**Danio rerio limch1b – LIM and calponin homology domains 1b**

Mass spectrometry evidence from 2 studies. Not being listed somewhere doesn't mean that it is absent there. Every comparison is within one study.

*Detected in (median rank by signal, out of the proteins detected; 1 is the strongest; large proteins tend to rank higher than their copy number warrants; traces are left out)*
* ventricle  rank 3100 of 5000 (1 study)
* atrium  rank 3700 of 5300 (1 study)
* PAC2 cells  rank 4200 of 6400 (1 study)

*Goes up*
* zebrafish PAC2 embryonic cell line cultured cells | day 28 (late stationary phase) vs day 4 (early exponential phase) | 3.5-fold (n=3)
* zebrafish PAC2 embryonic cell line cultured cells | day 18 (early stationary phase) vs day 7 (mid-exponential phase) | 3.3-fold (n=3)